== Macaca mulatta SPP1, Osteopontin isoform a ==

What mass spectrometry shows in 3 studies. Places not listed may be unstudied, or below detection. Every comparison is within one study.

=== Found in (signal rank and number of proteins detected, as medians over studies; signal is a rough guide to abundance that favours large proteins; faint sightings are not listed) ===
- cerebrospinal fluid; no. 32 of 750 (1 study)
- aqueous humor; no. 45 of 170 (1 study)

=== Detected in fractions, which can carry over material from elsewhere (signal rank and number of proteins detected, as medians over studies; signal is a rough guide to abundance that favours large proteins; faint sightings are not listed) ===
- amniotic fluid, depleted of abundant proteins; no. 290 of 1300 (1 study)

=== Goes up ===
- gestation day 110 vs day 85 — albumin-depleted amniotic fluid from pregnant rhesus macaques — 2.7x (n=7)
- gestation day 135 vs day 85 — albumin-depleted amniotic fluid from pregnant rhesus macaques — 3.1x (n=7)

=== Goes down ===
- rejection ongoing vs surviving non-rejected graft — aqueous humor of rhesus macaques with porcine corneal xenografts — 3.3x (n=5)
- graft rejection vs surviving non-rejected graft — aqueous humor of rhesus macaques with porcine corneal xenografts — 4.9x (n=5)